# SERPINB1 Leukocyte elastase inhibitor, Bos taurus

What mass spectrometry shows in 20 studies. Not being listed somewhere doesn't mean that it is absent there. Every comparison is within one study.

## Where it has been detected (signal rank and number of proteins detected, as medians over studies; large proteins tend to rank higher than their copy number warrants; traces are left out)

- milk somatic cells — no. 16 of 1500 (1 study)
- rumen wall — no. 99 of 560 (1 study)
- milk — no. 100 of 410 (1 study)
- liver — no. 140 of 720 (1 study)
- submandibular gland — no. 300 of 3100 (1 study)
- kidney — no. 400 of 5200 (1 study)
- rumen epithelium — no. 390 of 3000 (1 study)
- blood serum — no. 140 of 400 (1 study)
- foodcrust — no. 140 of 230 (1 study)
- anterior pituitary — no. 620 of 3800 (1 study)
- milk (Bos mutus with Bos taurus) — no. 240 of 410 (1 study)
- arcuate nucleus — no. 830 of 4300 (1 study)
- MDBK cells (Bos taurus with Caprine alphaherpesvirus 1) — no. 760 of 3100 (1 study)
- peripheral blood lymphocytes — no. 600 of 1900 (1 study)
- MDBK cells — no. 820 of 3100 (1 study)
- myoblasts — no. 1200 of 4800 (1 study)
- skeletal muscle — no. 550 of 940 (1 study)
- granulosa cells — no. 1200 of 4100 (1 study)
- testis — no. 1400 of 4400 (1 study)
- endometrial epithelial cells — no. 930 of 1700 (1 study)

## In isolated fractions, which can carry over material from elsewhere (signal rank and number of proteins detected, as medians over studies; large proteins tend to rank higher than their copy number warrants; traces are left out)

- articular cartilage, culture medium — no. 110 of 470 (1 study)
- fetal bovine serum, small extracellular vesicles — no. 180 of 800 (1 study)
- uterine fluid, extracellular vesicles — no. 300 of 2100 (1 study)

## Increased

- conventional differentiation medium vs undifferentiated myoblasts in myoblast medium, in primary bovine myoblast lines derived from skeletal muscle and expanded in culture: 1.8× (n=2)

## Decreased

- TNFα/IL-6/sIL-6R cytokines vs untreated, in culture medium of knee articular cartilage explants from 1-2-week-old calves: 3.3× (n=3)
- mechanical injury vs uninjured, in culture medium of knee articular cartilage explants from 1-2-week-old calves: 2.8× (n=3)
- injury plus cytokines vs untreated, in culture medium of knee articular cartilage explants from 1-2-week-old calves: 2.1× (n=3)
- dexamethasone vs untreated, in culture medium of knee articular cartilage explants from 1-2-week-old calves: 1.9× (n=3)
- heat inactivation after EV depletion vs no heat inactivation, in small extracellular vesicles isolated by ultracentrifugation from foetal bovine serum: 3.1× (n=3)
- heat inactivation after EV depletion vs heat inactivation before EV depletion, in small extracellular vesicles isolated by ultracentrifugation from foetal bovine serum: 3× (n=3)